TGGT1_271888 – Putative 3-ketoacyl-CoA reductase, Toxoplasma gondii

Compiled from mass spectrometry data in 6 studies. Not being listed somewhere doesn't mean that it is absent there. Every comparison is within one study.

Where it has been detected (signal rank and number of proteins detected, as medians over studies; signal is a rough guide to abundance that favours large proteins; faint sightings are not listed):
- tachyzoites; #630 of 4400 (3 studies, 560 to 670)
- cultured cells; #900 of 2600 (1 study)

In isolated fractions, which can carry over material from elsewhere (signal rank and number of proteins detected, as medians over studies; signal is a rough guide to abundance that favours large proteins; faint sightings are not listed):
- tachyzoites, cytoskeleton; #190 of 980 (1 study)

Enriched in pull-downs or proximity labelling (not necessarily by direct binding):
- anti-HA immunoprecipitations from Toxoplasma gondii tachyzoites; SDHB-HA pull-down vs QCR2-HA pull-down: quantified only in SDHB-HA IP (n=4)